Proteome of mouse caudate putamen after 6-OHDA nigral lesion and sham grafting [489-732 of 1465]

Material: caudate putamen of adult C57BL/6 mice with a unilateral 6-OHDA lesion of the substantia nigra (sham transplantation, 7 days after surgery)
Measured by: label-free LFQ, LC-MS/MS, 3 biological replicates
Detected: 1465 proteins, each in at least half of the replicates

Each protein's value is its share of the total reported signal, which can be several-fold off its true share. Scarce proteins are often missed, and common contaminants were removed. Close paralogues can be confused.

gene	accession	protein name	abundance (%)	seen in
Gnai1	B2RSH2	Guanine nucleotide-binding protein G(i) subunit alpha-1	0.025	3/3
Cltb	Q6IRU5	Clathrin light chain B	0.025	3/3
Slc6a11	P31650	Sodium- and chloride-dependent GABA transporter 3	0.025	3/3
Ehd3	Q9QXY6	EH domain-containing protein 3	0.025	3/3
Slc8a2	Q8K596	Sodium/calcium exchanger 2	0.025	3/3
Bdh1	Q80XN0	D-beta-hydroxybutyrate dehydrogenase, mitochondrial	0.025	3/3
Ndufs4	Q9CXZ1	NADH dehydrogenase [ubiquinone] iron-sulfur protein 4, mitochondrial	0.025	3/3
Mtpn	P62774	Myotrophin	0.024	3/3
Aldh6a1	Q9EQ20	Methylmalonate-semialdehyde/malonate-semialdehyde dehydrogenase [acylating], mitochondrial	0.024	3/3
Ctnna2	Q61301	Catenin alpha-2	0.024	3/3
Rab10	P61027	Ras-related protein Rab-10	0.024	3/3
Wdr7	Q920I9	WD repeat-containing protein 7	0.024	3/3
Akr1b1	P45376	Aldo-keto reductase family 1 member B1	0.024	3/3
Pgm2l1	Q8CAA7	Glucose 1,6-bisphosphate synthase	0.024	3/3
Gad2	P48320	Glutamate decarboxylase 2	0.023	3/3
Nrcam	Q810U4	Neuronal cell adhesion molecule	0.023	3/3
Tmod2	Q9JKK7	Tropomodulin-2	0.023	3/3
Tcp1	P11983	T-complex protein 1 subunit alpha	0.023	3/3
Atp5pf	P97450	ATP synthase peripheral stalk subunit F6, mitochondrial	0.023	3/3
Marcks	P26645	Myristoylated alanine-rich C-kinase substrate	0.023	3/3
Glod4	Q9CPV4	Glyoxalase domain-containing protein 4	0.022	3/3
Ndufb7	Q9CR61	NADH dehydrogenase [ubiquinone] 1 beta subcomplex subunit 7	0.022	3/3
Bpnt1	Q9Z0S1	3'(2'),5'-bisphosphate nucleotidase 1	0.022	3/3
Epn1	Q80VP1	Epsin-1	0.022	3/3
Scamp5	Q9JKD3	Secretory carrier-associated membrane protein 5	0.022	3/3
Pafah1b2	Q61206	Platelet-activating factor acetylhydrolase IB subunit alpha2	0.022	3/3
Ndufa11	Q9D8B4	NADH dehydrogenase [ubiquinone] 1 alpha subcomplex subunit 11	0.022	3/3
Dlg2	Q91XM9	Disks large homolog 2	0.022	3/3
Rph3a	P47708	Rabphilin-3A	0.022	3/3
Slc17a6	Q8BLE7	Vesicular glutamate transporter 2	0.022	3/3
Ndufab1	Q9CR21	Acyl carrier protein, mitochondrial	0.022	3/3
Sars1	P26638	Serine--tRNA ligase, cytoplasmic	0.021	3/3
Dpysl4	O35098	Dihydropyrimidinase-related protein 4	0.021	3/3
Adh5	P28474	Alcohol dehydrogenase class-3	0.021	3/3
Cnrip1	Q5M8N0	CB1 cannabinoid receptor-interacting protein 1	0.021	3/3
Ndufs5	Q99LY9	NADH dehydrogenase [ubiquinone] iron-sulfur protein 5	0.021	3/3
Kcnab2	P62482	Voltage-gated potassium channel subunit beta-2	0.021	3/3
P4hb	P09103	Protein disulfide-isomerase	0.021	3/3
Arpc3	Q9JM76	Actin-related protein 2/3 complex subunit 3	0.021	3/3
Etfa	Q99LC5	Electron transfer flavoprotein subunit alpha, mitochondrial	0.021	3/3
Clta	O08585	Clathrin light chain A	0.021	3/3
Pdxp	P60487	Chronophin	0.021	3/3
Samm50	Q8BGH2	Sorting and assembly machinery component 50 homolog	0.021	3/3
Pcsk1n	Q9QXV0	ProSAAS	0.021	3/3
Rpsa	P14206	Small ribosomal subunit protein uS2	0.021	3/3
Gltp	Q9JL62	Glycolipid transfer protein	0.02	3/3
Ppa1	Q9D819	Inorganic pyrophosphatase	0.02	3/3
Rplp0	P14869	Large ribosomal subunit protein uL10	0.02	3/3
Slc4a4	O88343	Electrogenic sodium bicarbonate cotransporter 1	0.02	3/3
Nap1l1	P28656	Nucleosome assembly protein 1-like 1	0.02	3/3
Cndp2	Q9D1A2	Cytosolic non-specific dipeptidase	0.02	3/3
Naca	P70670	Nascent polypeptide-associated complex subunit alpha, muscle-specific form	0.02	3/3
Epb41l1	Q9Z2H5	Band 4.1-like protein 1	0.02	3/3
Dnajc6	Q80TZ3	Auxilin	0.02	3/3
Impa1	O55023	Inositol monophosphatase 1	0.02	3/3
Hsd17b10	O08756	3-hydroxyacyl-CoA dehydrogenase type-2	0.02	3/3
Crip2	Q9DCT8	Cysteine-rich protein 2	0.02	3/3
Sgip1	Q8VD37	SH3-containing GRB2-like protein 3-interacting protein 1	0.02	3/3
Ndufa13	Q9ERS2	NADH dehydrogenase [ubiquinone] 1 alpha subcomplex subunit 13	0.02	3/3
Atp1b3	P97370	Sodium/potassium-transporting ATPase subunit beta-3	0.02	3/3
Gmfb	Q9CQI3	Glia maturation factor beta	0.02	3/3
Gng3	P63216	Guanine nucleotide-binding protein G(I)/G(S)/G(O) subunit gamma-3	0.02	3/3
Phyhip	Q8K0S0	Phytanoyl-CoA hydroxylase-interacting protein	0.02	3/3
Myl6	Q60605	Myosin light polypeptide 6	0.02	3/3
Ly6h	Q9WUC3	Lymphocyte antigen 6H	0.019	3/3
Cacna2d1	O08532	Voltage-dependent calcium channel subunit alpha-2/delta-1	0.019	3/3
Synpo	Q8CC35	Synaptopodin	0.019	3/3
Gnb5	P62881	Guanine nucleotide-binding protein subunit beta-5	0.019	3/3
Mapre3	Q6PER3	Microtubule-associated protein RP/EB family member 3	0.019	3/3
Ctnnb1	Q02248	Catenin beta-1	0.019	3/3
Rack1	P68040	Small ribosomal subunit protein RACK1	0.019	3/3
Psma6	Q9QUM9	Proteasome subunit alpha type-6	0.019	3/3
Psd3	Q2PFD7	PH and SEC7 domain-containing protein 3	0.019	3/3
Map1lc3a	Q91VR7	Microtubule-associated protein 1 light chain 3 alpha	0.019	3/3
Gja1	P23242	Gap junction alpha-1 protein	0.019	3/3
Chchd3	Q9CRB9	MICOS complex subunit Mic19	0.019	3/3
Pak1	O88643	Serine/threonine-protein kinase PAK 1	0.019	3/3
Atp8a1	P70704	Phospholipid-transporting ATPase IA	0.019	3/3
H1-4	P43274	Histone H1.4	0.018	3/3
Diras2	Q5PR73	GTP-binding protein Di-Ras2	0.018	3/3
Maob	Q8BW75	Amine oxidase [flavin-containing] B	0.018	3/3
Prkce	P16054	Protein kinase C epsilon type	0.018	3/3
Homer1	Q9Z2Y3	Homer protein homolog 1	0.018	3/3
Idh2	P54071	Isocitrate dehydrogenase [NADP], mitochondrial	0.018	3/3
Pcmt1	P23506	Protein-L-isoaspartate(D-aspartate) O-methyltransferase	0.018	3/3
Cd9	P40240	CD9 antigen	0.018	2/3
Ndufb9	Q9CQJ8	NADH dehydrogenase [ubiquinone] 1 beta subcomplex subunit 9	0.018	3/3
Phyhipl	Q8BGT8	Phytanoyl-CoA hydroxylase-interacting protein-like	0.018	3/3
Cox5b	P19536	Cytochrome c oxidase subunit 5B, mitochondrial	0.018	2/3
Hars1	Q61035	Histidine--tRNA ligase, cytoplasmic	0.018	3/3
Actr1b	Q8R5C5	Beta-centractin	0.018	3/3
Ndrg1	Q62433	Protein NDRG1	0.018	3/3
Lap3	Q9CPY7	Cytosol aminopeptidase	0.018	3/3
Prnp	P04925	Major prion protein	0.018	3/3
Tln2	Q71LX4	Talin-2	0.018	3/3
Dctn1	O08788	Dynactin subunit 1	0.018	3/3
Gad1	P48318	Glutamate decarboxylase 1	0.018	3/3
Etfb	Q9DCW4	Electron transfer flavoprotein subunit beta	0.018	3/3
Eef1b	O70251	Elongation factor 1-beta	0.018	3/3
Rps8	P62242	Small ribosomal subunit protein eS8	0.018	3/3
Gria2	P23819	Glutamate receptor 2	0.017	3/3
Tppp3	Q9CRB6	Tubulin polymerization-promoting protein family member 3	0.017	3/3
Eif4h	Q9WUK2	Eukaryotic translation initiation factor 4H	0.017	3/3
Cadm1	Q8R5M8	Cell adhesion molecule 1	0.017	3/3
Ddx39b	Q9Z1N5	Spliceosome RNA helicase Ddx39b	0.017	3/3
Psma5	Q9Z2U1	Proteasome subunit alpha type-5	0.017	3/3
Bcas1	Q80YN3	Breast carcinoma-amplified sequence 1 homolog	0.017	3/3
Slc44a1	Q6X893	Choline transporter-like protein 1	0.017	3/3
Ndufa5	Q9CPP6	NADH dehydrogenase [ubiquinone] 1 alpha subcomplex subunit 5	0.017	3/3
Aldh7a1	Q9DBF1	Alpha-aminoadipic semialdehyde dehydrogenase	0.017	3/3
Ndufa12	Q7TMF3	NADH dehydrogenase [ubiquinone] 1 alpha subcomplex subunit 12	0.017	3/3
Apoo	Q9DCZ4	MICOS complex subunit Mic26	0.017	3/3
Nipsnap2	O55126	Protein NipSnap homolog 2	0.017	3/3
Rplp1	P47955	Large ribosomal subunit protein P1	0.017	3/3
Lta4h	P24527	Leukotriene A-4 hydrolase	0.016	3/3
Srr	Q9QZX7	Serine racemase	0.016	3/3
Ndufb8	Q9D6J5	NADH dehydrogenase [ubiquinone] 1 beta subcomplex subunit 8, mitochondrial	0.016	3/3
Mgst3	Q9CPU4	Glutathione S-transferase 3, mitochondrial	0.016	3/3
Dync1li1	Q8R1Q8	Cytoplasmic dynein 1 light intermediate chain 1	0.016	3/3
C1qbp	O35658	Complement component 1 Q subcomponent-binding protein, mitochondrial	0.016	3/3
Cadm4	Q8R464	Cell adhesion molecule 4	0.016	3/3
Sh3bgrl3	Q91VW3	SH3 domain-binding glutamic acid-rich-like protein 3	0.016	3/3
Ndufs7	Q9DC70	NADH dehydrogenase [ubiquinone] iron-sulfur protein 7, mitochondrial	0.016	3/3
Ndufb5	Q9CQH3	NADH dehydrogenase [ubiquinone] 1 beta subcomplex subunit 5, mitochondrial	0.016	3/3
Fus	P56959	RNA-binding protein FUS	0.016	3/3
Nme2	Q01768	Nucleoside diphosphate kinase B	0.016	3/3
Naxe	Q8K4Z3	NAD(P)H-hydrate epimerase	0.016	3/3
Necap1	Q9CR95	Adaptin ear-binding coat-associated protein 1	0.016	3/3
Prkar2a	P12367	cAMP-dependent protein kinase type II-alpha regulatory subunit	0.016	3/3
Timm9	Q9WV98	Mitochondrial import inner membrane translocase subunit Tim9	0.016	3/3
Me2	Q99KE1	NAD-dependent malic enzyme, mitochondrial	0.016	3/3
Eif5a	P63242	Eukaryotic translation initiation factor 5A-1	0.016	3/3
Cd82	P40237	CD82 antigen	0.015	3/3
Pygm	Q9WUB3	Glycogen phosphorylase, muscle form	0.015	3/3
Rap2b	P61226	Ras-related protein Rap-2b	0.015	3/3
Slc32a1	O35633	Vesicular inhibitory amino acid transporter	0.015	3/3
Scamp1	Q8K021	Secretory carrier-associated membrane protein 1	0.015	3/3
Ptpa	P58389	Serine/threonine-protein phosphatase 2A activator	0.015	3/3
Mtfr1l	Q9CWE0	Mitochondrial fission regulator 1-like	0.015	3/3
Nars1	Q8BP47	Asparagine--tRNA ligase, cytoplasmic	0.015	3/3
Cpne6	Q9Z140	Copine-6	0.015	3/3
Pip4k2b	Q80XI4	Phosphatidylinositol 5-phosphate 4-kinase type-2 beta	0.015	3/3
Acsbg1	Q99PU5	Long-chain-fatty-acid--CoA ligase ACSBG1	0.015	3/3
Elob	P62869	Elongin-B	0.015	3/3
Rap1gap	A2ALS5	Rap1 GTPase-activating protein 1	0.015	3/3
L1cam	P11627	Neural cell adhesion molecule L1	0.015	3/3
Slc6a17	Q8BJI1	Sodium-dependent neutral amino acid transporter SLC6A17	0.015	3/3
Ncl	P09405	Nucleolin	0.015	3/3
Cfl2	P45591	Cofilin-2	0.014	3/3
Rida	P52760	2-iminobutanoate/2-iminopropanoate deaminase	0.014	3/3
Srcin1	Q9QWI6	SRC kinase signaling inhibitor 1	0.014	3/3
Rpl12	P35979	Large ribosomal subunit protein uL11	0.014	3/3
Echs1	Q8BH95	Enoyl-CoA hydratase, mitochondrial	0.014	3/3
Ctsd	P18242	Cathepsin D	0.014	3/3
Macf1	Q9QXZ0	Microtubule-actin cross-linking factor 1, isoforms 1/2/3/4	0.014	3/3
Add3	Q9QYB5	Gamma-adducin	0.014	3/3
Kif5b	Q61768	Kinesin-1 heavy chain	0.014	3/3
Acadl	P51174	Long-chain specific acyl-CoA dehydrogenase, mitochondrial	0.014	3/3
Syngr3	Q8R191	Synaptogyrin-3	0.014	3/3
S100b	P50114	Protein S100-B	0.014	3/3
Actn4	P57780	Alpha-actinin-4	0.014	3/3
Hmgb1	P63158	High mobility group protein B1	0.014	3/3
Itpa	Q9D892	Inosine triphosphate pyrophosphatase	0.014	3/3
Rpl3	P27659	Large ribosomal subunit protein uL3	0.014	3/3
Aars1	Q8BGQ7	Alanine--tRNA ligase, cytoplasmic	0.014	3/3
Pdcd6	P12815	Programmed cell death protein 6	0.014	3/3
Fbxo2	Q80UW2	F-box only protein 2	0.014	3/3
Acaa2	Q8BWT1	3-ketoacyl-CoA thiolase, mitochondrial	0.014	3/3
Sfxn1	Q99JR1	Sideroflexin-1	0.014	3/3
Gpr158	Q8C419	Metabotropic glycine receptor	0.014	3/3
Cops6	O88545	COP9 signalosome complex subunit 6	0.013	3/3
Cse1l	Q9ERK4	Exportin-2	0.013	3/3
Ddx5	Q61656	Probable ATP-dependent RNA helicase DDX5	0.013	3/3
Arpc5l	Q9D898	Actin-related protein 2/3 complex subunit 5-like protein	0.013	3/3
Pclo	Q9QYX7	Protein piccolo	0.013	3/3
Arfgap1	Q9EPJ9	ADP-ribosylation factor GTPase-activating protein 1	0.013	3/3
Gpx4	O70325	Phospholipid hydroperoxide glutathione peroxidase GPX4	0.013	3/3
Ppp3cb	P48453	Serine/threonine-protein phosphatase 2B catalytic subunit beta isoform	0.013	3/3
Psma7/Psma8	Q9Z2U0	Proteasome subunit alpha type-7	0.013	3/3
Wars1	P32921	Tryptophan--tRNA ligase, cytoplasmic	0.013	3/3
Blvra	Q9CY64	Biliverdin reductase A	0.013	3/3
Fxyd6	Q9D164	FXYD domain-containing ion transport regulator 6	0.013	3/3
Pgp	Q8CHP8	Glycerol-3-phosphate phosphatase	0.013	3/3
Osbpl1a	Q91XL9	Oxysterol-binding protein-related protein 1	0.013	3/3
Grb2	Q60631	Growth factor receptor-bound protein 2	0.013	3/3
Acyp1	P56376	Acylphosphatase-1	0.013	3/3
Rufy3	Q9D394	Protein RUFY3	0.013	3/3
Hepacam	Q640R3	Hepatic and glial cell adhesion molecule	0.013	3/3
Gphn	Q8BUV3	Gephyrin	0.013	3/3
Naxd	Q9CZ42	ATP-dependent (S)-NAD(P)H-hydrate dehydratase	0.013	3/3
Ncan	P55066	Neurocan core protein	0.013	3/3
Lxn	P70202	Latexin	0.013	3/3
Vapa	Q9WV55	Vesicle-associated membrane protein-associated protein A	0.013	3/3
Dgkb	Q6NS52	Diacylglycerol kinase beta	0.013	3/3
Pgd	Q9DCD0	6-phosphogluconate dehydrogenase, decarboxylating	0.013	3/3
Aldh1a1	P24549	Aldehyde dehydrogenase 1A1	0.013	3/3
Camk1d	Q8BW96	Calcium/calmodulin-dependent protein kinase type 1D	0.012	3/3
Myh9	Q8VDD5	Myosin-9	0.012	3/3
Ubqln2	Q9QZM0	Ubiquilin-2	0.012	3/3
Fbxl16	A2RT62	F-box/LRR-repeat protein 16	0.012	3/3
Rps18	P62270	Small ribosomal subunit protein uS13	0.012	3/3
Dhx9	O70133	ATP-dependent RNA helicase A	0.012	3/3
Prkaca	P05132	cAMP-dependent protein kinase catalytic subunit alpha	0.012	3/3
Tspan7	Q62283	Tetraspanin-7	0.012	3/3
Pdhx	Q8BKZ9	Pyruvate dehydrogenase protein X component, mitochondrial	0.012	3/3
Grhpr	Q91Z53	Glyoxylate reductase/hydroxypyruvate reductase	0.012	3/3
Spr	Q64105	Sepiapterin reductase	0.012	3/3
Eif4a2	P10630	Eukaryotic initiation factor 4A-II	0.012	3/3
Fis1	Q9CQ92	Mitochondrial fission 1 protein	0.012	3/3
Atp2b4	Q6Q477	Plasma membrane calcium-transporting ATPase 4	0.012	3/3
Mpi	Q924M7	Mannose-6-phosphate isomerase	0.012	3/3
Tom1l2	Q5SRX1	TOM1-like protein 2	0.012	3/3
Adam22	Q9R1V6	Disintegrin and metalloproteinase domain-containing protein 22	0.012	3/3
Dnah12	Q3V0Q1	Dynein axonemal heavy chain 12	0.012	2/3
Pin1	Q9QUR7	Peptidyl-prolyl cis-trans isomerase NIMA-interacting 1	0.012	3/3
Dusp3	Q9D7X3	Dual specificity protein phosphatase 3	0.012	3/3
Gpd1l	Q3ULJ0	Glycerol-3-phosphate dehydrogenase 1-like protein	0.012	3/3
Cyb5r3	Q9DCN2	NADH-cytochrome b5 reductase 3	0.012	3/3
Ngef	Q8CHT1	Ephexin-1	0.012	3/3
Cmpk1	Q9DBP5	UMP-CMP kinase	0.012	3/3
Ap3b2	Q9JME5	AP-3 complex subunit beta-2	0.012	3/3
Nono	Q99K48	Non-POU domain-containing octamer-binding protein	0.012	3/3
Coro1b	Q9WUM3	Coronin-1B	0.012	3/3
Rps3	P62908	Small ribosomal subunit protein uS3	0.012	3/3
Ivd	Q9JHI5	Isovaleryl-CoA dehydrogenase, mitochondrial	0.012	3/3
Dars1	Q922B2	Aspartate--tRNA ligase, cytoplasmic	0.012	3/3
Cops4	O88544	COP9 signalosome complex subunit 4	0.012	3/3
Flot2	Q60634	Flotillin-2	0.012	3/3
Mtnd4	P03911	NADH-ubiquinone oxidoreductase chain 4	0.012	3/3
Nudt3	Q9JI46	Diphosphoinositol polyphosphate phosphohydrolase 1	0.012	3/3
Hnrnpa1	P49312	Heterogeneous nuclear ribonucleoprotein A1	0.012	3/3
Actr1a	P61164	Alpha-centractin	0.012	3/3
Chchd6	Q91VN4	MICOS complex subunit Mic25	0.012	3/3
Pabpc1	P29341	Polyadenylate-binding protein 1	0.011	3/3
Psma2	P49722	Proteasome subunit alpha type-2	0.011	3/3
Ola1	Q9CZ30	Obg-like ATPase 1	0.011	3/3
Ensa	P60840	Alpha-endosulfine	0.011	3/3
Atp6v1f	Q9D1K2	V-type proton ATPase subunit F	0.011	3/3
Ctsb	P10605	Cathepsin B	0.011	3/3
Ass1	P16460	Argininosuccinate synthase	0.011	3/3
Psmb1	O09061	Proteasome subunit beta type-1	0.011	3/3
Endod1	Q8C522	Endonuclease domain-containing 1 protein	0.011	3/3
Ugp2	Q91ZJ5	UTP--glucose-1-phosphate uridylyltransferase	0.011	3/3
Pi4ka	E9Q3L2	Phosphatidylinositol 4-kinase alpha	0.011	3/3